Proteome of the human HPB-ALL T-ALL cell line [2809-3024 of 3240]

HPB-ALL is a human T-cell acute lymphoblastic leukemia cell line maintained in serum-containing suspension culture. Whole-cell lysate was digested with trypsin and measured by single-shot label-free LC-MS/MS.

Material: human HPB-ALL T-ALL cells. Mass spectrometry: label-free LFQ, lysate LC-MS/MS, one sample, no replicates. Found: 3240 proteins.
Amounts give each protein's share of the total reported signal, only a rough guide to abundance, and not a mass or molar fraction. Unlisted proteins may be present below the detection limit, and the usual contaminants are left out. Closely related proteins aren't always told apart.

• KIN, DNA/RNA-binding protein KIN17 — 11 ppm
• CWC22, Pre-mRNA-splicing factor CWC22 homolog — 11 ppm
• CHD8, Chromodomain-helicase-DNA-binding protein 8 — 11 ppm
• RP2, Protein XRP2 — 11 ppm
• NSA2, Ribosome biogenesis protein NSA2 homolog — 11 ppm
• PIGT, GPI-anchor transamidase component PIGT — 11 ppm
• PRCP, Lysosomal Pro-X carboxypeptidase — 11 ppm
• ATP2C1, Calcium-transporting ATPase type 2C member 1 — 11 ppm
• USP36, Ubiquitin carboxyl-terminal hydrolase 36 — 10 ppm
• HEATR3, HEAT repeat-containing protein 3 — 10 ppm
• TERF2, Telomeric repeat-binding factor 2 — 10 ppm
• TOP3A, DNA topoisomerase 3-alpha — 10 ppm
• CWC27, Spliceosome-associated protein CWC27 homolog — 10 ppm
• FAM162A, Protein FAM162A — 10 ppm
• ACADVL, Very long-chain specific acyl-CoA dehydrogenase, mitochondrial — 10 ppm
• MRPL38, Large ribosomal subunit protein mL38 — 10 ppm
• TNPO2, Transportin-2 — 10 ppm
• NEK9/MACROH2A2, Serine/threonine-protein kinase Nek9 — 10 ppm
• MED29, Mediator of RNA polymerase II transcription subunit 29 — 10 ppm
• COMMD4, COMM domain-containing protein 4 — 10 ppm
• LARS2, Leucine--tRNA ligase, mitochondrial — 10 ppm
• SEC11C, Signal peptidase complex catalytic subunit SEC11C — 10 ppm
• FXR2, RNA-binding protein FXR2 — 10 ppm
• TOX4, TOX high mobility group box family member 4 — 10 ppm
• PPP4R1, Serine/threonine-protein phosphatase 4 regulatory subunit 1 — 10 ppm
• CDS2, Phosphatidate cytidylyltransferase 2 — 10 ppm
• C2CD5, C2 domain-containing protein 5 — 10 ppm
• NEMF, Ribosome quality control complex subunit NEMF — 10 ppm
• RABGEF1, Rab5 GDP/GTP exchange factor — 10 ppm
• UBL4A, Ubiquitin-like protein 4A — 10 ppm
• YJU2, Splicing factor YJU2 — 10 ppm
• EEA1, Early endosome antigen 1 — 10 ppm
• POLR3D, DNA-directed RNA polymerase III subunit RPC4 — 10 ppm
• BUB1, Mitotic checkpoint serine/threonine-protein kinase BUB1 — 10 ppm
• CD6, T-cell differentiation antigen CD6 — 10 ppm
• DDA1, DET1- and DDB1-associated protein 1 — 10 ppm
• MRPL24, Large ribosomal subunit protein uL24m — 10 ppm
• SKA1, SKA complex subunit 1 — 10 ppm
• MED15, Mediator of RNA polymerase II transcription subunit 15 — 10 ppm
• DHODH, Dihydroorotate dehydrogenase (quinone), mitochondrial — 10 ppm
• POM121, Nuclear envelope pore membrane protein POM 121 — 10 ppm
• DNA2, DNA replication ATP-dependent helicase/nuclease DNA2 — 10 ppm
• TRAM1, Translocating chain-associated membrane protein 1 — 10 ppm
• COMMD5, COMM domain-containing protein 5 — 10 ppm
• RBIS, Ribosomal biogenesis factor — 10 ppm
• MRPL19, Large ribosomal subunit protein bL19m — 10 ppm
• SCD, Stearoyl-CoA desaturase — 10 ppm
• VIRMA, Protein virilizer homolog — 10 ppm
• ELP3, Elongator complex protein 3 — 9.9 ppm
• CNOT10, CCR4-NOT transcription complex subunit 10 — 9.9 ppm
• NUCKS1, Nuclear ubiquitous casein and cyclin-dependent kinase substrate 1 — 9.9 ppm
• PDCD2L, Programmed cell death protein 2-like — 9.8 ppm
• TMEM214, Transmembrane protein 214 — 9.8 ppm
• STRIP1/STRIP2, Striatin-interacting protein 1 — 9.8 ppm
• L2HGDH, L-2-hydroxyglutarate dehydrogenase, mitochondrial — 9.8 ppm
• DHRS4/DHRS4L1, Dehydrogenase/reductase SDR family member 4 — 9.8 ppm
• PCIF1, mRNA (2'-O-methyladenosine-N(6)-)-methyltransferase — 9.8 ppm
• PTGR3, Prostaglandin reductase 3 — 9.7 ppm
• SLC25A22/SLC25A18, Mitochondrial glutamate carrier 1 — 9.7 ppm
• ZMYND8, MYND-type zinc finger-containing chromatin reader ZMYND8 — 9.7 ppm
• NSD3, Histone-lysine N-methyltransferase NSD3 — 9.7 ppm
• RBM19, Probable RNA-binding protein 19 — 9.7 ppm
• NT5C, 5'(3')-deoxyribonucleotidase, cytosolic type — 9.7 ppm
• THUMPD3, tRNA (guanine(6)-N(2))-methyltransferase THUMP3 — 9.7 ppm
• BLOC1S1, Biogenesis of lysosome-related organelles complex 1 subunit 1 — 9.7 ppm
• STAM, Signal transducing adapter molecule 1 — 9.7 ppm
• GGH, Gamma-glutamyl hydrolase — 9.7 ppm
• RDH14, Retinol dehydrogenase 14 — 9.7 ppm
• MIA3, Transport and Golgi organization protein 1 homolog — 9.7 ppm
• REPIN1, DNA-binding protein REPIN1 — 9.7 ppm
• URB2, Unhealthy ribosome biogenesis protein 2 homolog — 9.6 ppm
• PCF11, Pre-mRNA cleavage complex 2 protein Pcf11 — 9.6 ppm
• SHROOM2, Protein Shroom2 — 9.6 ppm
• UBAC2, Ubiquitin-associated domain-containing protein 2 — 9.6 ppm
• CXorf38, Uncharacterized protein CXorf38 — 9.6 ppm
• ETFDH, Electron transfer flavoprotein-ubiquinone oxidoreductase, mitochondrial — 9.5 ppm
• ZC3H8, Zinc finger CCCH domain-containing protein 8 — 9.5 ppm
• TOX/TOX2/TOX3, Thymocyte selection-associated high mobility group box protein TOX — 9.5 ppm
• CAST, Calpastatin — 9.5 ppm
• MRPL44, Large ribosomal subunit protein mL44 — 9.5 ppm
• NUBP1/ADGB, Cytosolic Fe-S cluster assembly factor NUBP1 — 9.5 ppm
• ATAD2B, ATPase family AAA domain-containing protein 2B — 9.5 ppm
• SPAG5, Sperm-associated antigen 5 — 9.4 ppm
• ELMO2, Engulfment and cell motility protein 2 — 9.4 ppm
• NOM1, Nucleolar MIF4G domain-containing protein 1 — 9.4 ppm
• TBK1, Serine/threonine-protein kinase TBK1 — 9.4 ppm
• LLGL1, Lethal(2) giant larvae protein homolog 1 — 9.4 ppm
• UBE4A, Ubiquitin conjugation factor E4 A — 9.4 ppm
• ZFPL1, Zinc finger protein-like 1 — 9.4 ppm
• ZC3HC1, Zinc finger C3HC-type protein 1 — 9.3 ppm
• SIRT5, NAD-dependent protein deacylase sirtuin-5, mitochondrial — 9.3 ppm
• MRPL9, Large ribosomal subunit protein bL9m — 9.2 ppm
• SELENOI, Ethanolaminephosphotransferase 1 — 9.2 ppm
• VAMP7, Vesicle-associated membrane protein 7 — 9.2 ppm
• GEMIN6, Gem-associated protein 6 — 9.2 ppm
• DHX29, ATP-dependent RNA helicase DHX29 — 9.1 ppm
• SIRT1, NAD-dependent protein deacetylase sirtuin-1 — 9.1 ppm
• COG4, Conserved oligomeric Golgi complex subunit 4 — 9.1 ppm
• STX8, Syntaxin-8 — 9.1 ppm
• CDC16, Cell division cycle protein 16 homolog — 9.1 ppm
• NEPRO, Nucleolus and neural progenitor protein — 9.1 ppm
• HAUS4, HAUS augmin-like complex subunit 4 — 9 ppm
• CENPB, Major centromere autoantigen B — 9 ppm
• PARG, Poly(ADP-ribose) glycohydrolase — 9 ppm
• FNTB, Protein farnesyltransferase subunit beta — 9 ppm
• PAWR, PRKC apoptosis WT1 regulator protein — 8.9 ppm
• NOB1, RNA-binding protein NOB1 — 8.9 ppm
• KNTC1, Kinetochore-associated protein 1 — 8.9 ppm
• SYF2, Pre-mRNA-splicing factor SYF2 — 8.9 ppm
• RABL6, Rab-like protein 6 — 8.8 ppm
• PAK1IP1, p21-activated protein kinase-interacting protein 1 — 8.8 ppm
• NSMCE4A/EID3, Non-structural maintenance of chromosomes element 4 homolog A — 8.8 ppm
• CDKAL1, Threonylcarbamoyladenosine tRNA methylthiotransferase — 8.8 ppm
• CHID1, Chitinase domain-containing protein 1 — 8.8 ppm
• ZFP91, E3 ubiquitin-protein ligase ZFP91 — 8.8 ppm
• EXOC8, Exocyst complex component 8 — 8.8 ppm
• BROX, BRO1 domain-containing protein BROX — 8.8 ppm
• TMEM209, Transmembrane protein 209 — 8.8 ppm
• MLF2, Myeloid leukemia factor 2 — 8.8 ppm
• CASP8, Caspase-8 — 8.7 ppm
• CHEK2, Serine/threonine-protein kinase Chk2 — 8.7 ppm
• BABAM1, BRISC and BRCA1-A complex member 1 — 8.7 ppm
• LYPLAL1, Lysophospholipase-like protein 1 — 8.7 ppm
• XPO6, Exportin-6 — 8.7 ppm
• ACSL1, Long-chain-fatty-acid--CoA ligase 1 — 8.7 ppm
• SFXN2, Sideroflexin-2 — 8.6 ppm
• C1orf174, UPF0688 protein C1orf174 — 8.6 ppm
• TRAPPC11, Trafficking protein particle complex subunit 11 — 8.6 ppm
• AURKA, Aurora kinase A — 8.5 ppm
• NBAS, NBAS subunit of NRZ tethering complex — 8.5 ppm
• ZNF22/ZNF227, Zinc finger protein 22 — 8.5 ppm
• TPMT, Thiopurine S-methyltransferase — 8.5 ppm
• TONSL, Tonsoku-like protein — 8.5 ppm
• DGUOK, Deoxyguanosine kinase, mitochondrial — 8.4 ppm
• UTP23, rRNA-processing protein UTP23 homolog — 8.4 ppm
• SURF2, Surfeit locus protein 2 — 8.4 ppm
• PARP14, Protein mono-ADP-ribosyltransferase PARP14 — 8.4 ppm
• RRAGC/RRAGD, Ras-related GTP-binding protein C — 8.4 ppm
• MMS22L, Protein MMS22-like — 8.4 ppm
• TAF8, Transcription initiation factor TFIID subunit 8 — 8.3 ppm
• OARD1, ADP-ribose glycohydrolase OARD1 — 8.3 ppm
• EYA3, Protein phosphatase EYA3 — 8.3 ppm
• GOLGA2, Golgin subfamily A member 2 — 8.3 ppm
• INTS2, Integrator complex subunit 2 — 8.3 ppm
• VPS18, Vacuolar protein sorting-associated protein 18 homolog — 8.3 ppm
• CTTN, Src substrate cortactin — 8.3 ppm
• C19orf53, Leydig cell tumor 10 kDa protein homolog — 8.3 ppm
• RAMAC, RNA guanine-N7 methyltransferase activating subunit — 8.3 ppm
• DGKZ/DGKI, Diacylglycerol kinase zeta — 8.2 ppm
• NABP2/NABP1, SOSS complex subunit B1 — 8.2 ppm
• APPL1, DCC-interacting protein 13-alpha — 8.2 ppm
• TNFAIP8, Tumor necrosis factor alpha-induced protein 8 — 8.2 ppm
• BRAT1, Integrator complex assembly factor BRAT1 — 8.2 ppm
• USP19, Ubiquitin carboxyl-terminal hydrolase 19 — 8.2 ppm
• TACC1, Transforming acidic coiled-coil-containing protein 1 — 8.2 ppm
• KATNA1/KATNAL1, Katanin p60 ATPase-containing subunit A1 — 8.2 ppm
• CLPTM1L, Lipid scramblase CLPTM1L — 8.2 ppm
• MRPL23, Large ribosomal subunit protein uL23m — 8.2 ppm
• ROCK2, Rho-associated protein kinase 2 — 8.2 ppm
• STK17B, Serine/threonine-protein kinase 17B — 8.2 ppm
• GPALPP1, GPALPP motifs-containing protein 1 — 8.1 ppm
• PARP12, Protein mono-ADP-ribosyltransferase PARP12 — 8.1 ppm
• SPDL1, Protein Spindly — 8.1 ppm
• CUX1, Homeobox protein cut-like 1 — 8.1 ppm
• PLS3, Plastin-3 — 8 ppm
• SLC35A4, SLC35A4 upstream open reading frame protein — 8 ppm
• ARMCX3, Armadillo repeat-containing X-linked protein 3 — 8 ppm
• ERCC6L, DNA excision repair protein ERCC-6-like — 8 ppm
• TLK1, Serine/threonine-protein kinase tousled-like 1 — 8 ppm
• TBC1D5, TBC1 domain family member 5 — 8 ppm
• C8orf82, UPF0598 protein C8orf82 — 8 ppm
• MARK2, Serine/threonine-protein kinase MARK2 — 7.9 ppm
• VPS45, Vacuolar protein sorting-associated protein 45 — 7.9 ppm
• STAT6, Signal transducer and activator of transcription 6 — 7.9 ppm
• LIN28B, Protein lin-28 homolog B — 7.8 ppm
• KDM4B, Lysine-specific demethylase 4B — 7.8 ppm
• ZMIZ1/ZMIZ2, Zinc finger MIZ domain-containing protein 1 — 7.8 ppm
• SMAP1, Stromal membrane-associated protein 1 — 7.7 ppm
• DHX35, Probable ATP-dependent RNA helicase DHX35 — 7.7 ppm
• OSBPL3, Oxysterol-binding protein-related protein 3 — 7.7 ppm
• KDM2B, Lysine-specific demethylase 2B — 7.7 ppm
• IPO11, Importin-11 — 7.7 ppm
• LIMA1, LIM domain and actin-binding protein 1 — 7.7 ppm
• WDR89, WD repeat-containing protein 89 — 7.6 ppm
• DHX37, Probable ATP-dependent RNA helicase DHX37 — 7.6 ppm
• PHF3, PHD finger protein 3 — 7.6 ppm
• TNKS1BP1, 182 kDa tankyrase-1-binding protein — 7.6 ppm
• DSCC1, Sister chromatid cohesion protein DCC1 — 7.6 ppm
• MRPL48, Large ribosomal subunit protein mL48 — 7.5 ppm
• RPTOR, Regulatory-associated protein of mTOR — 7.5 ppm
• SINHCAF, SIN3-HDAC complex-associated factor — 7.5 ppm
• PSD4, PH and SEC7 domain-containing protein 4 — 7.5 ppm
• POLR1B, DNA-directed RNA polymerase I subunit RPA2 — 7.5 ppm
• GPD2, Glycerol-3-phosphate dehydrogenase, mitochondrial — 7.5 ppm
• FAHD1, Oxaloacetate tautomerase FAHD1, mitochondrial — 7.4 ppm
• ARAP1, Arf-GAP with Rho-GAP domain, ANK repeat and PH domain-containing protein 1 — 7.4 ppm
• INTS4, Integrator complex subunit 4 — 7.4 ppm
• EARS2, Nondiscriminating glutamyl-tRNA synthetase EARS2, mitochondrial — 7.4 ppm
• MED17, Mediator of RNA polymerase II transcription subunit 17 — 7.3 ppm
• GOSR2, Golgi SNAP receptor complex member 2 — 7.3 ppm
• GK/GK3/GK2, Glycerol kinase — 7.3 ppm
• GATA3/GATA2, Trans-acting T-cell-specific transcription factor GATA-3 — 7.2 ppm
• MAP2K3, Dual specificity mitogen-activated protein kinase kinase 3 — 7.2 ppm
• NHLRC2, NHL repeat-containing protein 2 — 7.2 ppm
• ARHGAP9, Rho GTPase-activating protein 9 — 7.2 ppm
• CD2, T-cell surface antigen CD2 — 7.1 ppm
• GPR89A/GPR89B, Golgi pH regulator A — 7.1 ppm
• TSSC4, U5 small nuclear ribonucleoprotein TSSC4 — 7.1 ppm
• CCP110, Centriolar coiled-coil protein of 110 kDa — 7.1 ppm
• DNAJC10, DnaJ homolog subfamily C member 10 — 7 ppm
• SVIL, Supervillin — 7 ppm
• FOXRED1, FAD-dependent oxidoreductase domain-containing protein 1 — 7 ppm
• PRC1, Protein regulator of cytokinesis 1 — 6.9 ppm
• NCOA3, Nuclear receptor coactivator 3 — 6.9 ppm
• CISD1, CDGSH iron-sulfur domain-containing protein 1 — 6.9 ppm
• TRMT1, tRNA (guanine(26)-N(2))-dimethyltransferase — 6.8 ppm